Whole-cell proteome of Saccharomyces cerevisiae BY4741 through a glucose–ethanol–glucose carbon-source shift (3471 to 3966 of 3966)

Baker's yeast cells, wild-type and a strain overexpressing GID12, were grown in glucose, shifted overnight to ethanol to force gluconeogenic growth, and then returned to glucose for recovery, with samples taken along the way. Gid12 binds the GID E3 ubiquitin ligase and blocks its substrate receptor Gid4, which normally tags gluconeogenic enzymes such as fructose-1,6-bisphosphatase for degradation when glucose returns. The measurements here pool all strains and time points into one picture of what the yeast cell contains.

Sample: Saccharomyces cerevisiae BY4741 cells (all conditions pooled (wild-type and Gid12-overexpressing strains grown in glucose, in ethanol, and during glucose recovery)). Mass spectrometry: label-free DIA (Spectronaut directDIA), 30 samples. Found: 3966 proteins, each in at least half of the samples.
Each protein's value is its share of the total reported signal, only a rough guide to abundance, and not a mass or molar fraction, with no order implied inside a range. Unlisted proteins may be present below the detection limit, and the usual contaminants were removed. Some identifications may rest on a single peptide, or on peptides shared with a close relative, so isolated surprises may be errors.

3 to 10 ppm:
Gene,Description
AAC3,"ADP,ATP carrier protein 3"
AAT1,"Aspartate aminotransferase, mitochondrial"
ACE2,Metallothionein expression activator
AEP2,"ATPase expression protein 2, mitochondrial"
AFT1,Iron-regulated transcriptional activator AFT1
AIM32,Altered inheritance of mitochondria protein 32
ALP1,Basic amino-acid permease
ANB1,Eukaryotic translation initiation factor 5A-2
APQ12,Nuclear membrane organization protein APQ12
ARG8,"Acetylornithine aminotransferase, mitochondrial"
ARP6,Actin-like protein ARP6
ART10,Arrestin-related trafficking adapter 10
ASI2,Protein ASI2
ASK1,DASH complex subunit ASK1
ASK10,Activator of SKN7 protein 10
ATC1,Protein ATC1/LIC4
ATE1,Arginyl-tRNA--protein transferase 1
ATF1,Alcohol O-acetyltransferase 1
ATF2,Alcohol O-acetyltransferase 2
ATG1,Serine/threonine-protein kinase ATG1
ATG13,Autophagy-related protein 13
ATG23,Autophagy-related protein 23
ATG3,Autophagy-related protein 3
ATG34,Autophagy-related protein 34
ATG39,Autophagy-related protein 39
ATG7,Ubiquitin-like modifier-activating enzyme ATG7
ATP25,"ATPase synthesis protein 25, mitochondrial"
AVO2,Target of rapamycin complex 2 subunit AVO2
AVT4,Vacuolar amino acid transporter 4
BAP3,Valine amino-acid permease
BAS1,Myb-like DNA-binding protein BAS1
BDF2,Bromodomain-containing factor 2
BLI1,Biogenesis of lysosome-related organelles complex 1 subunit BLI1
BNA2,"Indoleamine 2,3-dioxygenase"
BRF1,Transcription factor IIIB 70 kDa subunit
BSD2,Metal homeostatis protein BSD2
BTS1,Geranylgeranyl pyrophosphate synthase BTS1
BUD2,Inhibitory regulator protein BUD2/CLA2
BUD7,Bud site selection protein 7
BUD9,Bud site selection protein 9
CAF4,CCR4-associated factor 4
CAN1,Arginine permease CAN1
CBF2,Centromere DNA-binding protein complex CBF3 subunit A
CCM1,Mitochondrial 15S rRNA processing factor CCM1
CDC16,Anaphase-promoting complex subunit CDC16
CDD1,Cytidine deaminase
CEF1,Pre-mRNA-splicing factor CEF1
CHS2,Chitin synthase 2
CIN2,Tubulin-specific chaperone C
CNL1,Biogenesis of lysosome-related organelles complex 1 subunit CNL1
COG5,Conserved oligomeric Golgi complex subunit 5
COS6,Protein COS6
CPR4,Peptidyl-prolyl cis-trans isomerase CPR4
CRM2,Homeostatic regulator of DAG
CSR2,Transcription factor CSR2
CTF18,Chromosome transmission fidelity protein 18
CTM1,Cytochrome c lysine N-methyltransferase 1
CUS2,Cold sensitive U2 snRNA suppressor 2
CWC2,Pre-mRNA-splicing factor CWC2
CWC22,Pre-mRNA-splicing factor CWC22
CWC24,Pre-mRNA-splicing factor CWC24
CWC27,Peptidyl-prolyl isomerase CWC27
CWP2,Cell wall protein CWP2
DAL81,Transcriptional activator protein DAL81
DCD1,Deoxycytidylate deaminase
DCI1,"Delta(3,5)-Delta(2,4)-dienoyl-CoA isomerase"
DGA1,Diacylglycerol O-acyltransferase 1
DIB1,Spliceosomal protein DIB1
DIF1,Damage-regulated import facilitator 1
DIG2,Down-regulator of invasive growth 2
DNF3,Probable phospholipid-transporting ATPase DNF3
DOA4,Ubiquitin carboxyl-terminal hydrolase 4
DRN1,CWF19-like protein DRN1
DSC3,DSC E3 ubiquitin ligase complex subunit 3
DSF2,Protein DSF2
DUG3,Probable glutamine amidotransferase DUG3
EAF6,Chromatin modification-related protein EAF6
EAF7,Chromatin modification-related protein EAF7
EAR1,Protein EAR1
ECM2,Pre-mRNA-splicing factor SLT11
ECM30,Protein ECM30
EDC1,Enhancer of mRNA-decapping protein 1
EFM2,Protein-lysine N-methyltransferase EFM2
ELC1,Elongin-C
ENB1,Siderophore iron transporter ENB1
ERG7,Lanosterol synthase ERG7
FAF1,Protein FAF1
FAP1,FKBP12-associated protein 1
FAR10,Factor arrest protein 10
FAR11,Factor arrest protein 11
FAR7,Factor arrest protein 7
FAU1,5-formyltetrahydrofolate cyclo-ligase
FDO1,Protein FDO1
FKH2,Fork head protein homolog 2
FMT1,"Methionyl-tRNA formyltransferase, mitochondrial"
FTH1,Iron transporter FTH1
FUN19,SWIRM domain-containing protein FUN19
FYV10,GID complex subunit 9
GAP1,General amino-acid permease GAP1
GEF1,Anion/proton exchange transporter GEF1
GEP3,"Genetic interactor of prohibitins 3, mitochondrial"
GIC2,GTPase-interacting component 2
GIP2,GLC7-interacting protein 2
GIP4,GLC7-interacting protein 4
GLG1,Glycogenin-1
GLN3,Nitrogen regulatory protein GLN3
GMH1,Protein GMH1
GPM3,Phosphoglycerate mutase 3
GPR1,G protein-coupled receptor GPR1
GRE1,Protein GRE1
GYP1,GTPase-activating protein GYP1
GZF3,Protein GZF3
HCS1,DNA polymerase alpha-associated DNA helicase A
HDA2,HDA1 complex subunit 2
HDA3,HDA1 complex subunit 3
HEM25,Mitochondrial glycine transporter
HIR1,Protein HIR1
HOT1,High-osmolarity-induced transcription protein 1
HRQ1,ATP-dependent helicase HRQ1
HSM3,DNA mismatch repair protein HSM3
HUA2,Protein HUA2
HUL5,E3 ubiquitin-protein ligase HUL5
IBA57,"Iron-sulfur cluster assembly factor IBA57, mitochondrial"
IFH1,Protein IFH1
IKS1,Probable serine/threonine-protein kinase IKS1
IMP2,Mitochondrial inner membrane protease subunit 2
IPT1,Inositolphosphotransferase 1
IRC15,Increased recombination centers protein 15
IRC20,Uncharacterized ATP-dependent helicase IRC20
IRC21,Increased recombination centers protein 21
IRC25,Proteasome chaperone 3
ISY1,Pre-mRNA-splicing factor ISY1
ITC1,Imitation switch two complex protein 1
IWR1,RNA polymerase II nuclear localization protein IWR1
KEL2,Kelch repeat-containing protein 2
KIN3,Serine/threonine-protein kinase KIN3
KIP3,Kinesin-like protein KIP3
KRE28,Outer kinetochore KNL1 complex subunit KRE28
LAA2,Clathrin adapter accessory protein LAA2
LAM4,Membrane-anchored lipid-binding protein LAM4
LDH1,Lipid droplet hydrolase 1
LEU3,Regulatory protein LEU3
LMO1,ELMO family protein LMO1
LOT6,NAD(P)H-dependent FMN reductase LOT6
MAG2,E3 ubiquitin-protein ligase MAG2
MAK10,"N-alpha-acetyltransferase 35, NatC auxiliary subunit"
MAL32/MAL12,Alpha-glucosidase MAL32
MCP1,Mitochondrial adapter protein MCP1
MED2,Mediator of RNA polymerase II transcription subunit 2
MED7,Mediator of RNA polymerase II transcription subunit 7
MET2,Homoserine O-acetyltransferase
MET30,F-box protein MET30
MET31,Transcriptional regulator MET31
MET4,Transcriptional activator of sulfur metabolism MET4
MFB1,Mitochondrial F-box protein MFB1
MGA2,Protein MGA2
MIF2,Inner kinetochore subunit MIF2
MKK1,MAP kinase kinase MKK1/SSP32
MLH1,DNA mismatch repair protein MLH1
MME1,Mitochondrial magnesium exporter 1
MMP1,S-methylmethionine permease 1
MNL2,Putative endoplasmic reticulum mannosidase MNL2
MPH1,ATP-dependent DNA helicase MPH1
MPP6,M-phase phosphoprotein 6 homolog
MRH4,"ATP-dependent RNA helicase MRH4, mitochondrial"
MRS4,Mitochondrial RNA-splicing protein MRS4
MSG5,Tyrosine-protein phosphatase MSG5
MSH3,DNA mismatch repair protein MSH3
MSK1,"Lysine--tRNA ligase, mitochondrial"
MSL1,U2 small nuclear ribonucleoprotein B''
MSM1,"Methionine--tRNA ligase, mitochondrial"
MSR1,"Arginine--tRNA ligase, mitochondrial"
MSS1,"tRNA modification GTPase MSS1, mitochondrial"
MSS18,Protein MSS18
MTC5,Maintenance of telomere capping protein 5
NAM8,Protein NAM8
NEJ1,Non-homologous end-joining protein 1
NGL3,Probable RNA exonuclease NGL3
NNF2,Protein NNF2
NNK1,Nitrogen network kinase 1
NSE3,Non-structural maintenance of chromosome element 3
NTC20,Pre-mRNA-splicing factor NTC20
NTR2,Pre-mRNA-splicing factor NTR2
NUD1,Protein NUD1
NUF2,Kinetochore protein NUF2
NUR1,Nuclear rim protein 1
OAF1,Oleate-activated transcription factor 1
OGG1,N-glycosylase/DNA lyase
OPY2,Protein OPY2
ORC2,Origin recognition complex subunit 2
ORC5,Origin recognition complex subunit 5
PAN2,PAN2-PAN3 deadenylation complex catalytic subunit PAN2
PDE2,"3',5'-cyclic-nucleotide phosphodiesterase 2"
PET112,"Glutamyl-tRNA(Gln) amidotransferase subunit B, mitochondrial"
PET122,"Protein PET122, mitochondrial"
PEX13,Peroxisomal membrane protein PEX13
PEX15,Peroxisomal membrane protein PEX15
PEX17,Peroxisomal membrane protein PEX17
PEX31,Peroxisomal membrane protein PEX31
PEX5,Peroxisomal targeting signal receptor
PEX8,Peroxisomal biogenesis factor 8
PHO2,Regulatory protein PHO2
PIB1,E3 ubiquitin-protein ligase PIB1
PIF1,ATP-dependent DNA helicase PIF1
PIN2,[PSI+] induction protein 2
PKH2,Serine/threonine-protein kinase PKH2
PKP1,"[Pyruvate dehydrogenase (acetyl-transferring)] kinase 1, mitochondrial"
PMD1,Negative regulator of sporulation PMD1
PNG1,Peptide-N(4)-(N-acetyl-beta-glucosaminyl)asparagine amidase
POG1,Transcriptional activator POG1
POP4,RNases MRP/P 32.9 kDa subunit
POP5,Ribonuclease P/MRP protein subunit POP5
POP8,Ribonucleases P/MRP protein subunit POP8
PPN2,Zinc-dependent endopolyphosphatase
PPS1,Dual specificity protein phosphatase PPS1
PRP18,Pre-mRNA-splicing factor 18
PRP2,Pre-mRNA-splicing factor ATP-dependent RNA helicase-like protein PRP2
PRP21,Pre-mRNA-splicing factor PRP21
PRP40,Pre-mRNA-processing protein PRP40
PRP45,Pre-mRNA-processing protein 45
PRP46,Pre-mRNA-splicing factor PRP46
PRP9,Pre-mRNA-splicing factor PRP9
PSK2,Serine/threonine-protein kinase PSK2
PSY4,Serine/threonine-protein phosphatase 4 regulatory subunit 2
PTH1,Peptidyl-tRNA hydrolase
QDR3,Quinidine resistance protein 3
RAD53,Serine/threonine-protein kinase RAD53
RCN1,Calcipressin-like protein
RDS2,Regulator of drug sensitivity 2
RFM1,Repression factor of MSEs protein 1
RGI2,Respiratory growth induced protein 2
RIC1,Guanine nucleotide exchange factor subunit RIC1
RPO41,"DNA-directed RNA polymerase, mitochondrial"
RRT8,Outer spore wall protein RRT8
RSA1,Ribosome assembly 1 protein
RSC1,Chromatin structure-remodeling complex subunit RSC1
RSF2,Respiration factor 2
RTG1,Retrograde regulation protein 1
RTT101,Cullin-8
RXT3,Transcriptional regulatory protein RXT3
SAD1,Pre-mRNA-splicing factor SAD1
SAK1,SNF1-activating kinase 1
SAP1,Protein SAP1
SAT4,Serine/threonine-protein kinase HAL4/SAT4
SCC2,Sister chromatid cohesion protein 2
SCD5,Protein SCD5
SDT1,Suppressor of disruption of TFIIS
SEC20,Protein transport protein SEC20
SEC8,Exocyst complex component SEC8
SED1,Cell wall protein SED1
SET1,"Histone-lysine N-methyltransferase, H3 lysine-4 specific"
SFL1,Flocculation suppression protein
SFP1,Transcription factor SFP1
SGF73,SAGA complex subunit SGF73
SHE9,"Sensitive to high expression protein 9, mitochondrial"
SHH3,Mitochondrial inner membrane protein SHH3
SHH4,Mitochondrial inner membrane protein SHH4
SHY1,Cytochrome oxidase assembly protein SHY1
SIP1,SNF1 protein kinase subunit beta-1
SIP18,Protein SIP18
SIP3,Membrane-anchored lipid-binding protein SIP3
SIR4,Regulatory protein SIR4
SKI7,Superkiller protein 7
SLD5,DNA replication complex GINS protein SLD5
SLM2,"Phosphatidylinositol 4,5-bisphosphate-binding protein SLM2"
SMC2,Structural maintenance of chromosomes protein 2
SMC4,Structural maintenance of chromosomes protein 4
SMC5,Structural maintenance of chromosomes protein 5
SMC6,Structural maintenance of chromosomes protein 6
SNA3,Protein SNA3
SNF11,Transcription regulatory protein SNF11
SNM1,Ribonuclease MRP protein subunit SNM1
SNU56,56 kDa U1 small nuclear ribonucleoprotein component
SNX41,Sorting nexin-41
SPC105,Outer kinetochore KNL1 complex subunit SPC105
SPC34,DASH complex subunit SPC34
SPC72,Gamma tubulin complex adapter SPC72
SPC98,Spindle pole body component SPC98
SPO14,Phospholipase D1
SPP2,Pre-mRNA-splicing factor SPP2
SPP41,Protein SPP41
SPT20,SAGA complex subunit SPT20
SSK1,Osmolarity two-component system protein SSK1
SSK2,MAP kinase kinase kinase SSK2
SSY5,SPS-sensor serine protease component SSY5
STB1,Protein STB1
STE14,Protein-S-isoprenylcysteine O-methyltransferase
STE18,Guanine nucleotide-binding protein subunit gamma
STE7,Serine/threonine-protein kinase STE7
STR2,Cystathionine gamma-synthase
STR3,Cystathionine beta-lyase
SWC4,SWR1-complex protein 4
SWC5,SWR1-complex protein 5
SWI4,Regulatory protein SWI4
SWR1,Helicase SWR1
SWT1,Transcriptional protein SWT1
TAF7,Transcription initiation factor TFIID subunit 7
TAF8,Transcription initiation factor TFIID subunit 8
TAP42,Type 2A phosphatase-associated protein 42
TAZ1,Tafazzin
TCA17,TRAPP-associated protein TCA17
TDA1,Serine/threonine-protein kinase TDA1
TDA11,Topoisomerase I damage affected protein 11
TEL2,Telomere length regulation protein TEL2
TEM1,Protein TEM1
TEX1,Protein TEX1
TFB1,General transcription and DNA repair factor IIH subunit TFB1
TFC3,Transcription factor tau 138 kDa subunit
THP3,Protein THP3
TOF1,Topoisomerase 1-associated factor 1
TPO4,Polyamine transporter 4
TRE1,Uncharacterized protein TRE1
TRM12,tRNA wybutosine-synthesizing protein 2
TRM13,tRNA:m(4)X modification enzyme TRM13
TRS130,Trafficking protein particle complex II-specific subunit 130
TRS23,Trafficking protein particle complex subunit 23
TY1A-MR1,Transposon Ty1-MR1 Gag polyprotein
TY1B-ML1,Transposon Ty1-ML1 Gag-Pol polyprotein
TY1B-NL1,Transposon Ty1-NL1 Gag-Pol polyprotein
UBP7,Ubiquitin carboxyl-terminal hydrolase 7
UBP8,Ubiquitin carboxyl-terminal hydrolase 8
UFE1,Syntaxin UFE1
UGA3,Transcriptional activator protein UGA3
UIP3,ULP1-interacting protein 3
USA1,U1 SNP1-associating protein 1
USE1,Protein transport protein USE1
VAC7,Vacuolar segregation protein 7
VFA1,VPS4-associated protein 1
VID28,GID complex subunit 5
VMA16,V-type proton ATPase subunit c''
VPH2,Vacuolar ATPase assembly integral membrane protein VPH2
VPS20,Vacuolar protein sorting-associated protein 20
VPS34,Phosphatidylinositol 3-kinase VPS34
VPS36,Vacuolar protein-sorting-associated protein 36
VPS41,Vacuolar protein sorting-associated protein 41
VPS51,Vacuolar protein sorting-associated protein 51
VPS64,Vacuolar protein sorting-associated protein 64
YAE1,Protein YAE1
YAP1801,Clathrin coat assembly protein AP180A
YBP2,YAP1-binding protein 2
YBR062C,Uncharacterized RING finger protein YBR062C
YBR238C,"RNA-binding protein RMD9-like, mitochondrial"
YEH2,Sterol esterase 2
YGR237C,Uncharacterized protein YGR237C
YHC1,U1 small nuclear ribonucleoprotein C
YHR122W,MIP18 family protein YHR122W
YIH1,Protein IMPACT homolog
YIL055C,Uncharacterized protein YIL055C
YIL161W,Uncharacterized protein YIL161W
YJL049W,Uncharacterized protein YJL049W
YJR015W,Uncharacterized endoplasmic reticulum membrane protein YJR015W
YJR085C,TMEM14 protein homolog YJR085C
YJR149W,Putative nitronate monooxygenase
YKL023W,Uncharacterized protein YKL023W
YLF2,Obg-like ATPase homolog
YLL032C,KH domain-containing protein YLL032C
YLR352W,F-box protein YLR352W
YML018C,Uncharacterized vacuolar membrane protein YML018C
YMR087W,Probable ADP-ribose 1''-phosphate phosphatase YML087W
YMR114C,Abasic site processing protein YMR114C
YMR155W,Uncharacterized membrane protein YMR155W
YND1,Golgi apyrase
YNG2,Chromatin modification-related protein YNG2
YNL234W,Uncharacterized globin-like protein YNL234W
YNL320W,Uncharacterized membrane protein YNL320W
YNR040W,Uncharacterized protein YNR040W
YNR061C,Uncharacterized vacuolar membrane protein YNR061C
YOL036W,Uncharacterized protein YOL036W
YOL107W,Transmembrane protein 115 homolog
YOR022C,"Probable phospholipase YOR022C, mitochondrial"
YOR304C-A,Uncharacterized protein YOR304C-A
YPL109C,"ABC1 family protein YPL109C, mitochondrial"
YPL150W,Putative serine/threonine-protein kinase YPL150W
YPR011C,Uncharacterized mitochondrial carrier YPR011C
YPR022C,Zinc finger protein YPR022C
YPT11,GTP-binding protein YPT11
YPT35,Endosomal/vacuolar adapter protein YPT35
YPT53,GTP-binding protein YPT53
YSP2,Membrane-anchored lipid-binding protein YSP2
YTP1,Protein YTP1
YUR1,Probable mannosyltransferase YUR1
ZDS1,Protein ZDS1
ZDS2,Protein ZDS2
ZRT1,Zinc-regulated transporter 1

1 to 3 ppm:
Gene,Protein name
ALG3,"Dol-P-Man:Man(5)GlcNAc(2)-PP-Dol alpha-1,3-mannosyltransferase"
ALK1,Serine/threonine-protein kinase Haspin homolog ALK1
ANY1,Scramblase ANY1
APC1,Anaphase-promoting complex subunit 1
APC2,Anaphase-promoting complex subunit 2
ARN1,Siderophore iron transporter ARN1
ATG11,Autophagy-related protein 11
ATG15,Putative lipase ATG15
ATG16,Autophagy protein 16
BCK1,Serine/threonine-protein kinase BCK1/SLK1/SSP31
BSC6,Bypass of stop codon protein 6
BUD4,Bud site selection protein 4
CCE1,"Cruciform cutting endonuclease 1, mitochondrial"
CCW12,Covalently-linked cell wall protein 12
CDC23,Anaphase-promoting complex subunit CDC23
CDC27,Anaphase-promoting complex subunit CDC27
CEP3,Centromere DNA-binding protein complex CBF3 subunit B
CIN1,Chromosome instability protein 1
CLD1,"Cardiolipin-specific deacylase 1, mitochondrial"
CPR2,Peptidyl-prolyl cis-trans isomerase B
CTF8,Chromosome transmission fidelity protein 8
CUP2,Transcriptional activator protein CUP2
DFG10,Polyprenal reductase
ECM15,UPF0045 protein ECM15
ENV11,Late endosome and vacuole interface protein 11
ERD1,Protein ERD1
ESL2,EST/SMG-like protein 2
FRK1,Fatty acyl-CoA synthetase and RNA processing-associated kinase 1
GIS4,Protein GIS4
GYP8,GTPase-activating protein GYP8
HOR7,Protein HOR7
HPA2,Histone acetyltransferase HPA2
HSV2,SVP1-like protein 2
INP51,"Phosphatidylinositol 4,5-bisphosphate 5-phosphatase INP51"
IZH2,ADIPOR-like receptor IZH2
KAR3,Kinesin-like protein KAR3
KCC4,Probable serine/threonine-protein kinase KCC4
KIP2,Kinesin-like protein KIP2
LDB17,Protein LDB17
LTE1,Guanine nucleotide exchange factor LTE1
MAC1,Metal-binding activator 1
MGS1,DNA-dependent ATPase MGS1
MPC2/MPC3,Mitochondrial pyruvate carrier 2
MRE11,Double-strand break repair protein MRE11
MSB3,GTPase-activating protein GYP3
MSC2,Probable zinc transporter MSC2
MSE1,"Glutamate--tRNA ligase, mitochondrial"
MSH1,"DNA mismatch repair protein MSH1, mitochondrial"
MSN1,Protein MSN1
MSN4,Zinc finger protein MSN4
MTM1,Mitochondrial carrier protein MTM1
NSE4,Non-structural maintenance of chromosome element 4
NSI1,RNA polymerase I termination factor
OAR1,3-oxoacyl-[acyl-carrier-protein] reductase
PDR10,ATP-dependent permease PDR10
PET127,Putative mitochondrial translation system component PET127
PHM7,Phosphate metabolism protein 7
PNT1,"Pentamidine resistance factor, mitochondrial"
PRM4,Pheromone-regulated membrane protein 4
PRP31,Pre-mRNA-processing factor 31
PRP5,Pre-mRNA-processing ATP-dependent RNA helicase PRP5
PRY1,Protein PRY1
PSF3,DNA replication complex GINS protein PSF3
PSR2,Probable phosphatase PSR2
PUT4,Proline-specific permease
RAD18,Postreplication repair E3 ubiquitin-protein ligase RAD18
RME1,Zinc finger protein RME1
ROM2,RHO1 GDP-GTP exchange protein 2
RTP1,RNA polymerase II assembly factor RTP1
SAS2,Histone acetyltransferase SAS2
SCC4,MAU2 chromatid cohesion factor homolog
SND1,SRP-independent targeting protein 1
SPH1,Protein SPH1
STB5,Protein STB5
SUR1,Mannosyl phosphorylinositol ceramide synthase SUR1
SWD1,COMPASS component SWD1
SYT1,Arf guanine nucleotide exchange factor SYT1
TAF3,Transcription initiation factor TFIID subunit 3
TEA1,TY1 enhancer activator
TMA10,Translation machinery-associated protein 10
TSC11,Target of rapamycin complex 2 subunit TSC11
TYE7,Transcription factor TYE7
UBX6,UBX domain-containing protein 6
VAM6,Vacuolar morphogenesis protein 6
VHC1,Vacuolar cation-chloride cotransporter 1
VPS3,Vacuolar protein sorting-associated protein 3
VPS72,Vacuolar protein sorting-associated protein 72
WAR1,Weak acid resistance protein 1
YDL057W,Putative uncharacterized protein YDL057W
YDR090C,Uncharacterized membrane protein YDR090C
YDR514C,Uncharacterized protein YDR514C
YGR042W,Uncharacterized protein YGR042W
YJL070C,Inactive deaminase YJL070C
YJL193W,Uncharacterized transporter YJL193W
YJR011C,Uncharacterized protein YJR011C
YLR177W,Uncharacterized protein YLR177W
YLR271W,Uncharacterized protein YLR271W
YLR281C,"Uncharacterized peptide chain release factor-like protein YLR281C, mitochondrial"
YOR296W,Uncharacterized protein YOR296W
YPL068C,Uncharacterized protein YPL068C
YPL191C,Ubiquitin carboxyl-terminal hydrolase MIY1

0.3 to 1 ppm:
Symbol,Description
BET5,Trafficking protein particle complex subunit BET5
ECM10,"Heat shock protein SSC3, mitochondrial"
LEE1,Zinc finger protein LEE1
MGL2,Monoacylglycerol lipase
MSA1,G1-specific transcription factors activator MSA1
ROX1,Repressor ROX1
SLM3,Mitochondrial tRNA-specific 2-thiouridylase 1
SOV1,"Protein SOV1, mitochondrial"
YHR078W,Uncharacterized protein YHR078W
YNL058C,Vacuolar membrane protein YNL058C

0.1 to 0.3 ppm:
Gene,Protein name
NCA3,"Beta-glucosidase-like protein NCA3, mitochondrial"